LsmAD domain-containing protein (TCDM_03319) in Trypanosoma cruzi

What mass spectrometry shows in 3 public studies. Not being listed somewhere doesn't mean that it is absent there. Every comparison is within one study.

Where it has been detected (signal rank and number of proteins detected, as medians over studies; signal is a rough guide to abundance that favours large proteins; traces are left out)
  cultured cells (Trypanosoma cruzi with Rattus norvegicus): #460 of 3100 (1 study)
  cultured cells: #500 of 3200 (3 studies, 400 to 540)
  cultured cells: #790 of 1900 (1 study)

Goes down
  metacyclic trypomastigotes vs epimastigotes, in Trypanosoma cruzi Sylvio X10 metacyclic trypomastigotes purified from culture vs Trypanosoma cruzi Sylvio X10 epimastigotes from axenic culture: 1.4× (n=4)